## Branched-chain-amino-acid aminotransferase, cytosolic (BAT2) in Saccharomyces cerevisiae

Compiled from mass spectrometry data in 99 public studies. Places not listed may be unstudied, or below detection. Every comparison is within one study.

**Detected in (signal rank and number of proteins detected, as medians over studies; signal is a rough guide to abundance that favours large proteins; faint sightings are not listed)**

  meiotic cells | no. 81 of 2600 (1 study)
  cultured cells | no. 500 of 2800 (89 studies, middle half 320 to 720)
  colonies | no. 540 of 2500 (1 study)

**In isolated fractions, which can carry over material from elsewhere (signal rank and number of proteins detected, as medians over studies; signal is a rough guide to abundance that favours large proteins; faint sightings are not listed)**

  cultured cells, soluble fraction | no. 270 of 2700 (2 studies, 250 to 280)
  cultured cells, nucleus | no. 680 of 3400 (2 studies, 570 to 780)
  cultured cells, insoluble fraction | no. 650 of 2800 (1 study)
  cultured cells, chromatin | no. 1000 of 4000 (1 study)

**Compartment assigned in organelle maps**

  cytosol | yeast cells

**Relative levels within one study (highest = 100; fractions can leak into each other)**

  fractions of cultured cells: whole 100, ER membranes, Rtn1 immunoisolation 34, crude membranes 24, carbonate-washed membranes 21
  fractions of cultured cells: cytosol 100, 3,000 g pellet 16, 24,000 g pellet 13, 1,000 g pellet 11, down to 6,000 g pellet 10

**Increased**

  rpn4 deletion vs wild type, both untreated — wild-type Saccharomyces cerevisiae cells grown in SCD medium — 2.6× (n=4)
  nitrogen limitation (C/N 50) vs carbon limitation — Saccharomyces cerevisiae chemostat cultures at dilution rate 0.2 per hour — 1.6× (n=2)
  two-compartment scale-down system with glucose gradients vs single well-mixed chemostat — glucose-limited chemostat cultures of Saccharomyces cerevisiae CEN.PK113-7D — 1.6× (n=18)
  replicatively aged vs young cells, both in normal 2% dextrose — whole-cell extracts of Saccharomyces cerevisiae cells sorted by replicative age — 17× (n=3)
  ups1Δ vs wild type — Saccharomyces cerevisiae cells grown in synthetic complete glucose medium — 3.1× (n=4)
  Zeocin vs untreated, in wild-type cells — chromatin fraction of alpha-factor G1-arrested Saccharomyces cerevisiae cells — 1.5× (n=3)
  42 °C for 60 min vs 25 °C, Hsf1-depleted Msn2/4-deleted cells — Saccharomyces cerevisiae cells — 1.5× (n=3)
  37 °C for 60 min vs 25 °C, Hsf1-depleted Msn2/4-deleted cells — Saccharomyces cerevisiae cells — 1.9× (n=3)
  Hsf1 depletion with Msn2/Msn4 deletion vs wild type, at 37 °C for 60 min — Saccharomyces cerevisiae cells — 2.5× (n=3)
  42 °C for 30 min vs 25 °C, Hsf1-depleted Msn2/4-deleted cells — Saccharomyces cerevisiae anchor-away strain cells — 1.6× (n=3)
  Hsf1 depletion with Msn2/Msn4 deletion vs control strain, at 37 °C for 30 min — Saccharomyces cerevisiae anchor-away strain cells — 1.6× (n=3)
  2 h glycerol at 37°C vs glucose, wild type — Saccharomyces cerevisiae BY4741 cells — 1.7× (n=4)
  pho81 deletion vs wild type, both under phosphate starvation — Saccharomyces cerevisiae W303-derived yeast cells — 2× (n=3)
  atg13 pho81 double deletion vs wild type, both under phosphate starvation — Saccharomyces cerevisiae W303-derived yeast cells — 1.8× (n=3)
  desiccated and rehydrated soluble fraction vs total lysate — clarified lysate of Saccharomyces cerevisiae BY4742 cells from log-phase culture — 1.6× (n=3)
  8 mM DTT (2 h) vs untreated — whole-cell homogenate of Saccharomyces cerevisiae (strain SSY122) cells grown in SCD medium — 2.2× (n=3)
  gid4 deletion vs wild type, both on glucose — Saccharomyces cerevisiae cells — 1.9× (n=4)
  gid9 deletion vs wild type, both on glucose — Saccharomyces cerevisiae cells — 2× (n=4)
  ethanol vs glucose as carbon source, wild type — Saccharomyces cerevisiae cells — 6.1× (n=4)
  oleate vs glucose as carbon source — whole cells of Saccharomyces cerevisiae strain BY4741 — 4× (n=4)
  37 °C vs 23 °C in wild type — mitochondria isolated from Saccharomyces cerevisiae YPH499 cells — 1.5× (n=4)

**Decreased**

  12 °C vs 30 °C — Saccharomyces cerevisiae bioethanol strain Ethanol Red grown in anaerobic glucose-limited chemostats — 4.1× (n=3)
  spe1 deletion vs wild type, both under 6 h nitrogen starvation — Saccharomyces cerevisiae BY4741 yeast cells — 1.6× (n=4)
  antimycin A vs no antimycin A, 20 h glucose starvation — haploid Saccharomyces cerevisiae cells grown in SCD medium — 2.2× (n=4)
  strain YSy764 vs wild-type BY4741, both in SC medium — Saccharomyces cerevisiae cells — 2.3× (n=3)